# Serine protease 23 (Prss23), Rattus norvegicus

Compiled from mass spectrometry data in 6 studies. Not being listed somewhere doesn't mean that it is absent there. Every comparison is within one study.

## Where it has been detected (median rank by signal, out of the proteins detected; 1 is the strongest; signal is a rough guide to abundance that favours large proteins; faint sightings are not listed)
- bone marrow mesenchymal stromal cells	no. 1900 of 7300 (1 study)
- cardiomyocytes	no. 2300 of 4700 (2 studies, 1900 to 2700)
- heart	no. 3900 of 6700 (1 study)
- neurointermediate lobe of pituitary	no. 5300 of 7800 (1 study)

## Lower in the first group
- 6 h after oleic acid vs before treatment — lung tissue of rats — 1.7× (n=3)